Homo sapiens RNA-binding region-containing protein 3 (RNPC3)

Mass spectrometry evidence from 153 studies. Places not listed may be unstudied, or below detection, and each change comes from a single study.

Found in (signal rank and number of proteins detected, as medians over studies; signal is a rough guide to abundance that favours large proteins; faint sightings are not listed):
* endometrium	no. 470 of 4000 (1 study)
* placenta	no. 730 of 2500 (1 study)
* D283 Med cells	no. 3200 of 9600 (1 study)
* Flp-In T-REx 293 cells	no. 3100 of 8300 (1 study)
* parietal cortex	no. 2300 of 3700 (1 study)
* MM.1S cells	no. 3400 of 7600 (2 studies, 2100 to 4700)
* OV231 cells	no. 3300 of 7200 (1 study)
* THP-1 macrophages (Homo sapiens with Vaccinia virus)	no. 3500 of 7200 (1 study)
* SUM159PT cells	no. 3400 of 6400 (1 study)
* T47D cells	no. 3000 of 4800 (1 study)
* CD4+ T cells	no. 3800 of 7700 (1 study)
* LM2 cells	no. 3800 of 7400 (1 study)
* T-ALL cells	no. 3800 of 7500 (1 study)
* HEK293T cells	no. 3800 of 7400 (9 studies, middle half 3700 to 4700)
* neurons	no. 3400 of 5800 (1 study)
* HaCaT cells (Homo sapiens with Human alphaherpesvirus 1)	no. 3500 of 5800 (1 study)
* OCI-Ly1 cells	no. 4100 of 7900 (1 study)
* T-REx-293 cells	no. 4400 of 8900 (1 study)
* RC-K8 cells	no. 4100 of 7800 (1 study)
* double-positive cells	no. 3500 of 5800 (1 study)
* A549 cells (Homo sapiens with Human adenovirus C serotype 5)	no. 3500 of 5600 (1 study)
* NCI-H929 cells	no. 4400 of 8500 (1 study)
* Merkel cell carcinoma xenograft tumor (Homo sapiens with Mus musculus)	no. 4900 of 11000 (1 study)
* JJN-3 cells	no. 4400 of 8400 (1 study)
* N/TERT-1 keratinocytes	no. 4000 of 6900 (1 study)
* KM12L4a cells	no. 3600 of 5600 (1 study)
* trophectoderm-like cells	no. 4500 of 8600 (1 study)
* KBM-7 cells	no. 4200 of 7500 (1 study)
* HaCaT cells	no. 3700 of 5800 (1 study)
* MDA-MB-468 cells	no. 5000 of 11000 (1 study)
* HEK293 Flp-In cells	no. 4500 of 8400 (1 study)
* iPSC-derived midbrain progenitor cells	no. 4000 of 6700 (1 study)
* iPSC-derived dopaminergic neurons	no. 4600 of 8800 (1 study)
* medulloblastoma	no. 4400 of 8200 (1 study)
* cancer cell lines	no. 4200 of 7300 (1 study)
* HEK293 cells	no. 4400 of 7900 (10 studies, middle half 3900 to 4900)
* medulloblastoma tumor	no. 4500 of 8300 (1 study)
* HEK293T cells (Homo sapiens with Severe acute respiratory syndrome coronavirus 2)	no. 3600 of 5200 (1 study)
* U2OS cells	no. 4500 of 8000 (1 study)
* KYSE-270 cells	no. 4600 of 8300 (1 study)
* MDA-MB-231 cells	no. 4700 of 8500 (4 studies, 3200 to 6000)
* K562 cells	no. 4300 of 7100 (9 studies, middle half 3500 to 4800)
* pancreatic cancer cells	no. 4300 of 7000 (2 studies, 3800 to 4900)
* induced neurons	no. 4600 of 7800 (2 studies, 2600 to 6500)
* BT-474 cells	no. 4400 of 7300 (2 studies, 2000 to 6900)
* LS180 cells	no. 5400 of 11000 (1 study)
* LP-1 cells	no. 4700 of 8100 (1 study)
* MD55A3 cells	no. 4600 of 7700 (1 study)
* PEO1 cells	no. 4200 of 6300 (1 study)
* mobilized peripheral blood CD34+ cells	no. 4800 of 8300 (1 study)
* MCF10A cells	no. 4200 of 6300 (1 study)
* Ramos cells	no. 4400 of 6700 (2 studies, 4200 to 4500)
* leukemic stem/progenitor cells	no. 4700 of 7800 (1 study)
* SH-SY5Y cells	no. 5000 of 8600 (6 studies, 3300 to 6600)
* PANC-1 cells	no. 4700 of 7800 (1 study)
* H441 cells	no. 4700 of 7700 (2 studies, 4300 to 5200)
* Flp-In 293 cells	no. 4700 of 7700 (1 study)
* MFM223 and MDA-MB-231 cells	no. 4500 of 6900 (1 study)
* neural progenitor cells	no. 4400 of 6700 (2 studies, 3900 to 5000)
* OV81.2 cells	no. 4600 of 7200 (1 study)
* Jurkat cells	no. 4600 of 7100 (4 studies, 4300 to 5000)
* NCI-H1568 cells	no. 4600 of 7200 (1 study)
* embryoid bodies	no. 5400 of 9500 (1 study)
* induced pluripotent stem cells	no. 4900 of 8000 (7 studies, 3900 to 6700)
* K029A cells	no. 4600 of 6600 (1 study)
* COR-L24 cells	no. 5200 of 8500 (1 study)
* BT-20 cells	no. 5100 of 8100 (1 study)
* OVCAR-8 cells	no. 4600 of 6600 (1 study)
* HAP1 cells	no. 4900 of 7600 (3 studies, 4300 to 6200)
* HCT116 cells	no. 5600 of 9900 (2 studies, 5600 to 5700)
* THP-1 macrophages	no. 4800 of 7100 (1 study)
* HT-1080 cells	no. 5400 of 8900 (1 study)
* BE(2)-C cells	no. 4900 of 7400 (1 study)
* MEG-01 cells	no. 4900 of 7400 (1 study)
* SW1990 cells	no. 4800 of 7000 (1 study)
* NALM-6 cells	no. 5100 of 8100 (1 study)
* TT cells	no. 5100 of 8100 (1 study)
* PSN1 cells	no. 5400 of 8900 (1 study)
* HMy2.C1R cells	no. 5000 of 7700 (1 study)
* Huh7 cells	no. 5500 of 9100 (2 studies, 4600 to 6400)
* iPSC-derived cardiomyocytes	no. 6000 of 11000 (1 study)
* OVCAR-3 cells	no. 5300 of 8700 (2 studies, 3800 to 6900)
* LPS141 cells	no. 5200 of 8200 (1 study)
* A375 cells	no. 5300 of 8500 (2 studies, 5000 to 5600)
* MCF7 and T47D cells	no. 5000 of 7400 (1 study)
* MCF7 cells	no. 5200 of 8300 (3 studies, 4900 to 5500)
* fibroblasts (Homo sapiens with Human betaherpesvirus 5)	no. 4800 of 6900 (1 study)
* OPM-2 cells	no. 5200 of 8100 (1 study)
* A549 cells (Homo sapiens with Influenza A virus)	no. 5500 of 8800 (2 studies, 5000 to 6000)
* KCNR cells	no. 5500 of 8700 (1 study)
* MAST109 cells	no. 5500 of 8700 (1 study)
* MEL202 R625G-DEG cells	no. 5300 of 7900 (1 study)
* LS1034 cells	no. 5300 of 7900 (1 study)
* SK-MEL-147 cells	no. 5300 of 8000 (1 study)
* A431 cells	no. 5400 of 8000 (2 studies, 5200 to 5500)
* BLM cells	no. 5300 of 7700 (1 study)
* iPSC-derived retinal pigment epithelium	no. 5300 of 7600 (1 study)
* A549 cells	no. 5600 of 8600 (2 studies, 4800 to 6400)
* SU.86.86 cells	no. 5500 of 7900 (1 study)
* SK-MEL-28 cells	no. 6500 of 11000 (1 study)
* SW1463 cells	no. 5800 of 8600 (1 study)
* SW480 cells	no. 5800 of 8500 (1 study)
* lymphoma cell lines	no. 6000 of 9100 (1 study)
* iPSC-derived neural cells	no. 5800 of 8300 (1 study)
* HT-29 cells	no. 6200 of 9400 (2 studies, 5600 to 6800)
* Mast97 cells	no. 6000 of 8700 (1 study)
* MIA PaCa-2 cells	no. 6000 of 8600 (1 study)
* 1321N1 cells	no. 6800 of 11000 (1 study)
* iPSC-derived macrophages	no. 6300 of 9100 (1 study)
* prostate cancer cells	no. 6700 of 9600 (1 study)

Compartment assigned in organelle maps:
* nucleus	NCI-H1568 cells, NCI-H727 cells, Flp-In 293 cells, SGBS preadipocytes, iNeurons
* high-density nucleosol, including ribosome	HCC827 cells, MCF7 cells, U251 cells

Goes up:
* CB039 (24 h) vs DMSO, in human HCT-116 colon cancer cells: 1.7× (n=4)
* HBO1 overexpression vs empty vector, in human HEK293T cells: quantified only in HBO1 overexpression (n=3)
* cPDS vs untreated, in human HEK293T cells: 1.8× (n=5)
* Ngn2-induced neurons (18 days) vs hiPSCs, in human hiPSC-derived Ngn2-induced neurons vs human hiPSCs: 12× (n=2)
* day 7 of differentiation vs day 0 iPSCs, in human Ff-I01 iPSCs differentiated into hepatocyte-like cells in 2D culture: 2.1× (n=3)
* day 9 of differentiation vs day 0 iPSCs, in human Ff-I01 iPSCs differentiated into hepatocyte-like cells in 2D culture: 1.7× (n=3)
* day 11 of differentiation vs day 0 iPSCs, in human Ff-I01 iPSCs differentiated into hepatocyte-like cells in 2D culture: 1.5× (n=3)
* chronic BRAF-inhibitor resistant vs parental, both DMSO-treated, in human K029A melanoma cells: 1.3× (n=3)
* co-culture with neural progenitor cells vs spheroids alone, in human MCF-7 breast cancer cells FACS-sorted from 3D spheroids: 1.4× (n=4)
* crenolanib plus HPI-1 combination vs DMSO control, in human MOLM-14 acute myeloid leukemia cells: 1.3× (n=3)
* PRLX-93936 (500 nM, 10 h) vs DMSO, in human PANC-1 pancreatic cancer cells: 1.6× (n=3)
* heterozygous USP7 knockout vs wild type, differentiated, in human SH-SY5Y neuroblastoma cells: 1.6× (n=3)
* Pladienolide B (1.5 nM, 48 h) vs untreated, in human SW620 colorectal adenocarcinoma cells: 1.3× (n=3)
* MVA infection (4 h) vs mock-infected (4 h), in PMA-differentiated human THP-1 macrophages: 1.9× (n=2)
* MVA infection (12 h) vs mock-infected (12 h), in PMA-differentiated human THP-1 macrophages: 2.4× (n=2)
* MVA infection with cytosine arabinoside (12 h) vs mock-infected (12 h), in PMA-differentiated human THP-1 macrophages: 2.3× (n=2)
* heat-inactivated MVA (12 h) vs mock-infected (12 h), in PMA-differentiated human THP-1 macrophages: 1.3× (n=2)
* 100 mM ethanol for 48 h vs untreated, in human VL-17A cells (HepG2 derivative overexpressing alcohol dehydrogenase and CYP2E1): 1.5× (n=5)

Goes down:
* cortical organoids (IDMA medium) vs undifferentiated iPSCs, in 10-week cortical organoids differentiated from human induced pluripotent stem cells vs human induced pluripotent stem cells (UCLiOO017-A-1 line): quantified only in iPSC (n=3)
* SARS-CoV infection (48 h) vs mock, in human Huh7 hepatoma cells: 1.3× (n=3)
* Inflachromene (5 days) vs untreated, in proliferative early-passage human IMR90 lung fibroblasts: 1.6× (n=3)
* day 60 vs day 5 of maturation, cTnC D65A mutant, in human iPSC-derived cardiomyocytes: quantified only in D65A day 5 (n=3)
* day 28 of neuronal differentiation vs undifferentiated iPSCs, in human KOLF2.1J iPSCs differentiated into neurons in culture: 1.8× (n=5)
* heat shock (1 h recovery) vs mock shock, in NP-40-soluble proteins of human K562 cells: 1.7× (n=3)
* LNCaP prostate cancer cells vs benign RWPE-1 cells, both in MEM, in human LNCaP prostate cancer cells vs human RWPE-1 benign prostate epithelial cells: 1.8× (n=3)
* palbociclib (7 days) vs DMSO, in serum-containing medium, in human MDA-MB-231 breast cancer cells: 1.7× (n=2)
* palbociclib (7 days) vs DMSO, serum-free medium for the last 24 h, in human MDA-MB-231 breast cancer cells: 1.7× (n=3)
* PC3 prostate cancer cells vs benign RWPE-1 cells, both in MEM, in human PC3 prostate cancer cells vs human RWPE-1 benign prostate epithelial cells: 2× (n=3)
* day 8 vs day 0 of neuronal induction, 2D culture, in human ReNcell neural stem cells differentiated into neurons: 1.4× (n=2)
* day 18 vs day 0 of neuronal induction, 2D culture, in human ReNcell neural stem cells differentiated into neurons: 1.5× (n=2)
* day 18 vs day 0 of neuronal induction, 3D culture, in human ReNcell neural stem cells differentiated into neurons: 1.3× (n=2)
* differentiated vs undifferentiated, wild type, in human SH-SY5Y neuroblastoma cells: 2.4× (n=3)
* retinoic acid then retinoic acid plus TPA in 10% FBS for 6 days vs undifferentiated, in human SH-SY5Y neuroblastoma cells: 1.7× (n=3)
* temozolomide for 6 days vs untreated, in human U251 glioblastoma cells under continuous temozolomide treatment: 1.5× (n=5)

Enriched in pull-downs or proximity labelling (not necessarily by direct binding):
* SpCas9-Flag pull-down vs negative control pull-down, in anti-FLAG pull-downs from human DU145 cells: 3.4× (n=3)
* anti-IGF2BP3 pull-down vs control IgG, tunicamycin, in anti-IGF2BP3 or control IgG immunoprecipitates from human HCT116 cells: quantified only in IGF2BP3 tunicamycin (n=3)
* full-length RNPS1-TurboID vs NLS-TurboID control, in streptavidin pull-downs of biotinylated proteins from human HEK293 Flp-In T-REx cells expressing FLAG-TurboID constructs: quantified only in RNPS1 full-length (n=4)
* RNPS1 C-terminal deletion-TurboID vs NLS-TurboID control, in streptavidin pull-downs of biotinylated proteins from human HEK293 Flp-In T-REx cells expressing FLAG-TurboID constructs: quantified only in RNPS1 DelC (n=4)
* RNPS1 RRM-TurboID vs NLS-TurboID control, in streptavidin pull-downs of biotinylated proteins from human HEK293 Flp-In T-REx cells expressing FLAG-TurboID constructs: quantified only in RNPS1 RRM (n=4)
* TurboID-TAp53β pull-down vs TurboID alone, in streptavidin pull-downs from human U2OS Flp-In T-REx cells expressing TurboID fusions, induced with tetracycline for 24 h: 3.2× (n=3)

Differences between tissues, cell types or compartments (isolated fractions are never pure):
* nucleus vs cytosol, resting cells, in Homo sapiens CD4+ T cells: 5.8× higher (n=3)
* nuclear vs cytoplasmic fraction, mock-infected, in Homo sapiens foreskin fibroblasts: quantified only in Nucleus mock (n=3)
* nuclear fraction vs cytoplasmic fraction, in Homo sapiens HEK293F cells: quantified only in nucleus input (n=4)
* microsomes vs cell lysate, in human HEK293T cells expressing cleavable epitope-tagged REEP5: 1.4× higher (n=3)
* nucleus vs cytosol, in human neural stem cells: 1.8× higher (n=4)

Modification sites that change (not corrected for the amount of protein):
* S108 phosphorylation (Q96LT9): 10% serum (10 min) vs untreated, in human cardiac myocytes (HCM) in culture: 1.5× lower (n=4)
* S108 phosphorylation (Q96LT9): 10% serum (10 min) vs untreated, in human DLD-1 cells: 1.7× lower (n=4)
* S108 phosphorylation (Q96LT9): USP7 inhibitor (2 h) vs untreated, in human retinal pigment epithelial cells: 1.4× lower (n=3)
* S108 phosphorylation (Q96LT9): USP7 inhibitor (4 h) vs untreated, in human retinal pigment epithelial cells: 1.4× lower (n=2)
* S108 phosphorylation (Q96LT9): kinase-dead DYRK1A(K188R)-SFB vs wild-type DYRK1A-SFB overexpression, in human RPE-1 retinal pigment epithelial cells: 1.6× lower (n=4)
* S108 phosphorylation (Q96LT9): differentiated adipocytes (solvent) vs preadipocytes, in differentiated human SGBS adipocytes at day 12 vs human SGBS preadipocytes: 4.1× higher (n=4)